# Os04g0476100 (Amine oxidase), Oryza sativa

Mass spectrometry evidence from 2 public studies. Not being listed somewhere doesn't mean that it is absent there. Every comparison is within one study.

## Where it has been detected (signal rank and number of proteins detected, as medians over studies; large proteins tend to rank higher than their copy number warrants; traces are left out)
- seedling  #2100 of 4200 (1 study)
- shoot (Oryza sativa with Rhizoctonia solani)  #2900 of 4300 (1 study)
- shoot  #3000 of 4300 (1 study)